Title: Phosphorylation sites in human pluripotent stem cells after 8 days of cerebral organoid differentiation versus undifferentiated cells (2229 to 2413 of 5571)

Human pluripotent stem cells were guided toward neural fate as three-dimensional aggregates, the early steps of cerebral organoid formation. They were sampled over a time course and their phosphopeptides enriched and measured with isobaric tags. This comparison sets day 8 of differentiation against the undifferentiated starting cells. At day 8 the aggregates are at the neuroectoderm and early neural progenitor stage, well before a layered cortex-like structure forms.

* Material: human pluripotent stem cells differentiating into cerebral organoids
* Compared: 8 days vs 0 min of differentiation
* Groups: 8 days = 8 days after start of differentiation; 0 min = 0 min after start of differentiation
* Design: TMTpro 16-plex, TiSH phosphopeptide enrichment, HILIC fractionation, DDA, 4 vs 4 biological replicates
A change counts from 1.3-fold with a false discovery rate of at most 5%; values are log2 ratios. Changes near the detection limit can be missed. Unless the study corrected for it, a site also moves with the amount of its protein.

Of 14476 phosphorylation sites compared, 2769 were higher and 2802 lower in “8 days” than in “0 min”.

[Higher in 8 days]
gene name,site,accession,description,log2 ratio,replicates agreeing,q
GTF2F1,S436,P35269,General transcription factor IIF subunit 1,+0.9,3/3,0.006
TP53BP1,S552,Q12888,TP53-binding protein 1,+0.9,4/4,0.002
BCAS3,S869,Q9H6U6,Breast carcinoma-amplified sequence 3,+0.9,4/4,0.001
CEP170,S1167,Q5SW79,Centrosomal protein of 170 kDa,+0.9,2/2,0.01
MAP1A,S2022,P78559,Microtubule-associated protein 1A,+0.9,4/4,0.002
EPB41,S188,P11171,Protein 4.1,+0.9,4/4,0.001
PI4KA,S259,P42356,Phosphatidylinositol 4-kinase alpha,+0.9,2/2,0.02
MAP1A,S996,P78559,Microtubule-associated protein 1A,+0.9,2/2,0.01
PEX10,S261,O60683,Peroxisome biogenesis factor 10,+0.9,4/4,0.002
SREK1,S441,Q8WXA9,Splicing regulatory glutamine/lysine-rich protein 1,+0.9,4/4,0.002
WIPI2,S413,Q9Y4P8,WD repeat domain phosphoinositide-interacting protein 2,+0.9,4/4,0.0003
RBMX,S165,P38159,"RNA-binding motif protein, X chromosome",+0.9,4/4,0.0007
SAFB,S617,Q15424,Scaffold attachment factor B1,+0.9,3/3,0.002
BAZ2B,S1680,Q9UIF8,Bromodomain adjacent to zinc finger domain protein 2B,+0.9,4/4,0.0005
THRAP3,T953,Q9Y2W1,Thyroid hormone receptor-associated protein 3,+0.9,2/2,0.04
PHF6,S154,Q8IWS0,PHD finger protein 6,+0.9,4/4,0.002
TMPO,S184,P42167,"Lamina-associated polypeptide 2, isoforms beta/gamma",+0.9,4/4,0.004
MAP1A,S2617,P78559,Microtubule-associated protein 1A,+0.9,4/4,0.004
HTATSF1,S579,O43719,17S U2 SnRNP complex component HTATSF1,+0.9,4/4,0.0007
DVL3,S622,Q92997,Segment polarity protein dishevelled homolog DVL-3,+0.9,3/3,0.005
ZNF618,S176,Q5T7W0,Zinc finger protein 618,+0.9,3/3,0.005
CDK16,S95,Q00536,Cyclin-dependent kinase 16,+0.9,3/3,0.009
EXOC2,S432,Q96KP1,Exocyst complex component 2,+0.9,4/4,0.001
HTATSF1,S529,O43719,17S U2 SnRNP complex component HTATSF1,+0.9,4/4,0.0004
IRF2BP2,S240,Q7Z5L9,Interferon regulatory factor 2-binding protein 2,+0.9,4/4,0.0008
EIF4G1,S1209,Q04637,Eukaryotic translation initiation factor 4 gamma 1,+0.9,4/4,0.0005
SRC,Y419,P12931,Proto-oncogene tyrosine-protein kinase Src,+0.9,2/2,0.04
UBE2O,S515,Q9C0C9,(E3-independent) E2 ubiquitin-conjugating enzyme,+0.9,4/4,0.009
MARCKS,S29,P29966,Myristoylated alanine-rich C-kinase substrate,+0.9,2/2,0.03
CTNND2,S276,Q9UQB3,Catenin delta-2,+0.9,4/4,0.0006
MAP1B,S1339,P46821,Microtubule-associated protein 1B,+0.9,2/2,0.01
BRAF,S429,P15056,Serine/threonine-protein kinase B-raf,+0.9,4/4,0.0006
AKAP13,S2563,Q12802,A-kinase anchor protein 13,+0.9,3/3,0.007
CTDSPL2,S33,Q05D32,CTD small phosphatase-like protein 2,+0.9,4/4,0.001
ARHGEF12,S309,Q9NZN5,Rho guanine nucleotide exchange factor 12,+0.9,3/3,0.004
SRRM1,S10,Q8IYB3,Serine/arginine repetitive matrix protein 1,+0.9,4/4,0.0008
MAP3K8,S141,P41279,Mitogen-activated protein kinase kinase kinase 8,+0.9,2/2,0.01
ZNF618,S354,Q5T7W0,Zinc finger protein 618,+0.9,4/4,0.001
ZNF740,S72,Q8NDX6,Zinc finger protein 740,+0.9,2/2,0.01
MAP1B,S2211,P46821,Microtubule-associated protein 1B,+0.9,4/4,0.0008
FOXK2,S252,Q01167,Forkhead box protein K2,+0.9,4/4,0.008
TDRD3,S409,Q9H7E2,Tudor domain-containing protein 3,+0.9,2/2,0.02
SAFB,S627,Q15424,Scaffold attachment factor B1,+0.9,4/4,0.001
RBMX,S88,P38159,"RNA-binding motif protein, X chromosome",+0.9,4/4,0.0005
YAF2,S167,Q8IY57,YY1-associated factor 2,+0.9,3/3,0.004
ATXN2,S478,Q99700,Ataxin-2,+0.9,4/4,0.002
PIP5K1C,S476,O60331,Phosphatidylinositol 4-phosphate 5-kinase type-1 gamma,+0.9,4/4,0.002
CASKIN1,T1123,Q8WXD9,Caskin-1,+0.9,4/4,0.005
SPIRE1,T509,Q08AE8,Protein spire homolog 1,+0.9,4/4,0.0008
GPSM1,S471,Q86YR5,G-protein-signaling modulator 1,+0.9,4/4,0.005
PRDM2,S1501,Q13029,PR domain zinc finger protein 2,+0.9,3/3,0.007
MAP2,S1534,P11137,Microtubule-associated protein 2,+0.9,3/3,0.04
ERRFI1,S369,Q9UJM3,ERBB receptor feedback inhibitor 1,+0.9,4/4,0.003
NAV1,S1181,Q8NEY1,Neuron navigator 1,+0.9,2/2,0.01
TNKS1BP1,S429,Q9C0C2,182 kDa tankyrase-1-binding protein,+0.9,4/4,0.0009
ASAP2,S701,O43150,"Arf-GAP with SH3 domain, ANK repeat and PH domain-containing protein 2",+0.9,3/3,0.003
ARHGEF40,S1082,Q8TER5,Rho guanine nucleotide exchange factor 40,+0.9,4/4,0.0009
KIDINS220,S918,Q9ULH0,Kinase D-interacting substrate of 220 kDa,+0.9,4/4,0.0006
HDGFL2,S234,Q7Z4V5,Hepatoma-derived growth factor-related protein 2,+0.9,2/2,0.04
FAT3,T4264,Q8TDW7,Protocadherin Fat 3,+0.9,4/4,0.002
HTATSF1,S642,O43719,17S U2 SnRNP complex component HTATSF1,+0.9,4/4,0.006
BRSK1,S384,Q8TDC3,Serine/threonine-protein kinase BRSK1,+0.9,3/3,0.008
KMT2E,S1002,Q8IZD2,Inactive histone-lysine N-methyltransferase 2E,+0.9,2/2,0.01
MACF1,S5356,Q9UPN3-2,"Microtubule-actin cross-linking factor 1, isoforms 1/2/3/4/5",+0.9,2/2,0.01
DLG5,S1795,Q8TDM6,Disks large homolog 5,+0.9,4/4,0.001
PDLIM5,T110,Q96HC4,PDZ and LIM domain protein 5,+0.9,4/4,0.002
WIZ,S1012,O95785,Protein Wiz,+0.9,4/4,0.002
ZNF185,S465,O15231,Zinc finger protein 185,+0.9,3/3,0.006
BABAM1,T27,Q9NWV8,BRISC and BRCA1-A complex member 1,+0.9,4/4,0.003
SF3B2,S347,Q13435,Splicing factor 3B subunit 2,+0.9,2/2,0.009
KAZN,S339,Q674X7,Kazrin,+0.9,3/3,0.007
SSBP2,S326,P81877,Single-stranded DNA-binding protein 2,+0.9,3/3,0.01
OBI1,S570,Q5W0B1,ORC ubiquitin ligase 1,+0.9,4/4,0.0006
NCOA1,S569,Q15788,Nuclear receptor coactivator 1,+0.9,3/3,0.01
PI4KA,S230,P42356,Phosphatidylinositol 4-kinase alpha,+0.9,3/3,0.01
CAP2,S256,P40123,Adenylyl cyclase-associated protein 2,+0.9,4/4,0.005
ATP8A1,T28,Q9Y2Q0,Phospholipid-transporting ATPase IA,+0.9,2/2,0.03
WRNIP1,S153,Q96S55,ATPase WRNIP1,+0.9,4/4,0.0005
SPEN,S2159,Q96T58,Msx2-interacting protein,+0.9,4/4,0.001
RSRC2,S85,Q7L4I2,Arginine/serine-rich coiled-coil protein 2,+0.9,4/4,0.0007
CACHD1,S1155,Q5VU97,VWFA and cache domain-containing protein 1,+0.9,2/2,0.02
MEPCE,T213,Q7L2J0,7SK snRNA methylphosphate capping enzyme,+0.9,4/4,0.007
HTATSF1,S714,O43719,17S U2 SnRNP complex component HTATSF1,+0.9,4/4,0.0003
FARP1,S872,Q9Y4F1,"FERM, RhoGEF and pleckstrin domain-containing protein 1",+0.9,4/4,0.003
NFATC1,S765,O95644,"Nuclear factor of activated T-cells, cytoplasmic 1",+0.9,3/3,0.006
KIRREL1,S617,Q96J84,Kin of IRRE-like protein 1,+0.9,2/2,0.02
MACF1,S1860,Q9UPN3-2,"Microtubule-actin cross-linking factor 1, isoforms 1/2/3/4/5",+0.9,4/4,0.0005
KIAA1217,S1794,Q5T5P2,Sickle tail protein homolog,+0.9,2/2,0.005
TMEM184B,S388,Q9Y519,Transmembrane protein 184B,+0.9,4/4,0.001
ZFP36L1,S90,Q07352,mRNA decay activator protein ZFP36L1,+0.9,3/3,0.02
ZNF462,T2183,Q96JM2,Zinc finger protein 462,+0.9,3/3,0.001
ARHGAP23,S1393,Q9P227,Rho GTPase-activating protein 23,+0.9,3/3,0.003
LMNB1,S210,P20700,Lamin-B1,+0.9,3/3,0.004

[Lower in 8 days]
gene,site,protein id,name,log2 ratio,replicates agreeing,q
MBD3,S85,O95983,Methyl-CpG-binding domain protein 3,-0.8,4/4,0.003
BEND3,S516,Q5T5X7,BEN domain-containing protein 3,-0.8,4/4,0.004
CABLES1,S291,Q8TDN4,CDK5 and ABL1 enzyme substrate 1,-0.8,2/2,0.02
MAGI1,S1420,Q96QZ7,"Membrane-associated guanylate kinase, WW and PDZ domain-containing protein 1",-0.8,4/4,0.002
PLEKHA7,S556,Q6IQ23,Pleckstrin homology domain-containing family A member 7,-0.8,4/4,0.001
L1TD1,S143,Q5T7N2,LINE-1 type transposase domain-containing protein 1,-0.8,3/3,0.006
CWC22,S39,Q9HCG8,Pre-mRNA-splicing factor CWC22 homolog,-0.8,4/4,0.004
KRT8,S37,P05787,"Keratin, type II cytoskeletal 8",-0.8,4/4,0.001
SRRM2,S1975,Q9UQ35,Serine/arginine repetitive matrix protein 2,-0.8,4/4,0.008
WDR43,S590,Q15061,WD repeat-containing protein 43,-0.8,4/4,0.0006
SMNDC1,S201,O75940,Survival of motor neuron-related-splicing factor 30,-0.8,4/4,0.001
UBTF,S389,P17480,Nucleolar transcription factor 1,-0.8,4/4,0.002
PRAG1,S148,Q86YV5,Inactive tyrosine-protein kinase PRAG1,-0.8,3/3,0.05
SPEN,S2416,Q96T58,Msx2-interacting protein,-0.8,3/3,0.003
BPTF,S1231,Q12830,Nucleosome-remodeling factor subunit BPTF,-0.8,4/4,0.0006
L1TD1,T603,Q5T7N2,LINE-1 type transposase domain-containing protein 1,-0.8,3/3,0.02
ZNF281,S255,Q9Y2X9,Zinc finger protein 281,-0.8,2/2,0.03
EPS8L2,S240,Q9H6S3,Epidermal growth factor receptor kinase substrate 8-like protein 2,-0.8,3/3,0.01
SALL4,S789,Q9UJQ4,Sal-like protein 4,-0.8,3/3,0.002
KAT7,T88,O95251,Histone acetyltransferase KAT7,-0.8,4/4,0.0008
AUTS2,S820,Q8WXX7,Autism susceptibility gene 2 protein,-0.8,4/4,0.01
TRIOBP,S638,Q9H2D6,TRIO and F-actin-binding protein,-0.8,4/4,0.01
MIS18BP1,S135,Q6P0N0,Mis18-binding protein 1,-0.8,4/4,0.01
SLC45A4,S389,Q5BKX6,Solute carrier family 45 member 4,-0.8,2/2,0.03
DNMT3A,S105,Q9Y6K1,DNA (cytosine-5)-methyltransferase 3A,-0.8,4/4,0.002
WASH6P,S327,Q9NQA3,WAS protein family homolog 6,-0.8,3/3,0.005
TOP2A,S1106,P11388,DNA topoisomerase 2-alpha,-0.8,4/4,0.006
DPPA4,S221,Q7L190,Developmental pluripotency-associated protein 4,-0.8,4/4,0.0006
EDC3,T173,Q96F86,Enhancer of mRNA-decapping protein 3,-0.8,4/4,0.003
AHCTF1,S1541,Q8WYP5,Protein ELYS,-0.8,3/3,0.005
REXO4,S15,Q9GZR2,RNA exonuclease 4,-0.8,4/4,0.002
VDAC2,S115,P45880,Non-selective voltage-gated ion channel VDAC2,-0.8,4/4,0.002
TJP2,S163,Q9UDY2,Tight junction protein 2,-0.8,4/4,0.003
TACC3,S71,Q9Y6A5,Transforming acidic coiled-coil-containing protein 3,-0.8,4/4,0.007
BRCA1,T967,P38398,Breast cancer type 1 susceptibility protein,-0.8,4/4,0.01
EML4,T490,Q9HC35,Echinoderm microtubule-associated protein-like 4,-0.8,2/2,0.03
BCL9L,S750,Q86UU0,B-cell CLL/lymphoma 9-like protein,-0.8,4/4,0.001
STK35,S147,Q8TDR2,Serine/threonine-protein kinase 35,-0.8,4/4,0.0008
RHPN2,S608,Q8IUC4,Rhophilin-2,-0.8,3/3,0.008
MAP7,T184,Q14244,Ensconsin,-0.8,4/4,0.006
THRAP3,S746,Q9Y2W1,Thyroid hormone receptor-associated protein 3,-0.8,4/4,0.02
UTP14A,S445,Q9BVJ6,U3 small nucleolar RNA-associated protein 14 homolog A,-0.8,4/4,0.002
ARHGEF16,S230,Q5VV41,Rho guanine nucleotide exchange factor 16,-0.8,3/3,0.005
SSH3,S87,Q8TE77,Protein phosphatase Slingshot homolog 3,-0.8,4/4,0.002
SRRM2,S1499,Q9UQ35,Serine/arginine repetitive matrix protein 2,-0.8,2/2,0.05
BTAF1,S224,A0A0A0MTH9,TATA-binding protein-associated factor 172,-0.8,4/4,0.007
SEMA6A,S694,Q9H2E6,Semaphorin-6A,-0.8,4/4,0.002
PSIP1,S118,O75475,PC4 and SFRS1-interacting protein,-0.8,4/4,0.02
NSD1,S822,Q96L73,"Histone-lysine N-methyltransferase, H3 lysine-36 specific",-0.8,4/4,0.001
GPATCH8,T293,Q9UKJ3,G patch domain-containing protein 8,-0.8,2/2,0.02
SLC7A3,S453,Q8WY07,Cationic amino acid transporter 3,-0.8,2/2,0.03
CEP170B,S361,J3KQR7,Centrosomal protein of 170 kDa protein B,-0.8,4/4,0.0009
PKP2,S251,Q99959,Plakophilin-2,-0.8,4/4,0.001
LIG1,T197,P18858,DNA ligase 1,-0.8,3/3,0.003
KIAA1033,S1158,A0A087X256,WASH complex subunit 7,-0.8,4/4,0.0008
WNK3,S112,A0A087WYK2,Serine/threonine-protein kinase WNK3,-0.8,3/3,0.008
ZHX2,S719,Q9Y6X8,Zinc fingers and homeoboxes protein 2,-0.8,4/4,0.007
PRDM14,S79,Q9GZV8,PR domain zinc finger protein 14,-0.8,2/2,0.03
SRRM2,S248,Q9UQ35,Serine/arginine repetitive matrix protein 2,-0.8,2/2,0.01
RALGPS2,S422,Q86X27,Ras-specific guanine nucleotide-releasing factor RalGPS2,-0.8,4/4,0.002
MAP7,S183,Q14244,Ensconsin,-0.8,4/4,0.003
SEC63,S585,Q9UGP8,Translocation protein SEC63 homolog,-0.8,2/2,0.04
ERCC6L,S1069,Q2NKX8,DNA excision repair protein ERCC-6-like,-0.8,4/4,0.001
HDGFL2,S232,Q7Z4V5,Hepatoma-derived growth factor-related protein 2,-0.8,2/2,0.02
EIF4G1,S1231,Q04637,Eukaryotic translation initiation factor 4 gamma 1,-0.8,4/4,0.002
PSIP1,S522,O75475,PC4 and SFRS1-interacting protein,-0.8,4/4,0.001
NOL8,S267,Q76FK4,Nucleolar protein 8,-0.8,4/4,0.004
EIF4B,S459,P23588,Eukaryotic translation initiation factor 4B,-0.8,3/3,0.01
L1TD1,S2,Q5T7N2,LINE-1 type transposase domain-containing protein 1,-0.8,4/4,0.006
SORBS2,S302,O94875,Sorbin and SH3 domain-containing protein 2,-0.8,4/4,0.007
PBXIP1,S43,Q96AQ6,Pre-B-cell leukemia transcription factor-interacting protein 1,-0.8,4/4,0.0007
EML4,S138,Q9HC35,Echinoderm microtubule-associated protein-like 4,-0.8,4/4,0.002
PPAN,S364,Q9NQ55,Suppressor of SWI4 1 homolog,-0.8,3/3,0.004
C2orf49,T198,Q9BVC5,Ashwin,-0.8,3/3,0.01
DIDO1,S2238,Q9BTC0,Death-inducer obliterator 1,-0.8,2/2,0.02
REXO4,S111,Q9GZR2,RNA exonuclease 4,-0.8,4/4,0.001
DDX18,S136,Q9NVP1,ATP-dependent RNA helicase DDX18,-0.8,3/3,0.004
SRRM2,S1424,Q9UQ35,Serine/arginine repetitive matrix protein 2,-0.8,4/4,0.001
ZBTB7A,S337,O95365,Zinc finger and BTB domain-containing protein 7A,-0.8,4/4,0.003
ADAR,S825,P55265,Double-stranded RNA-specific adenosine deaminase,-0.8,4/4,0.0006
TOP1,S97,P11387,DNA topoisomerase 1,-0.8,4/4,0.0009
TOP2A,S1247,P11388,DNA topoisomerase 2-alpha,-0.8,4/4,0.0008
THRAP3,T874,Q9Y2W1,Thyroid hormone receptor-associated protein 3,-0.8,4/4,0.002
MCM4,S32,P33991,DNA replication licensing factor MCM4,-0.8,4/4,0.004
WNK2,S1739,F8W9F9,Serine/threonine-protein kinase WNK2,-0.8,4/4,0.002
GTF3C1,S603,Q12789,General transcription factor 3C polypeptide 1,-0.8,3/3,0.02
CDK1,T14,P06493,Cyclin-dependent kinase 1,-0.8,4/4,0.001
TPR,T1650,P12270,Nucleoprotein TPR,-0.8,4/4,0.002
WEE1,T190,P30291,Wee1-like protein kinase,-0.8,4/4,0.003
KAT7,S162,O95251,Histone acetyltransferase KAT7,-0.8,2/2,0.03
PYM1,T72,Q9BRP8,Partner of Y14 and mago,-0.8,2/2,0.03
SMARCC1,S357,Q92922,SWI/SNF complex subunit SMARCC1,-0.8,3/3,0.02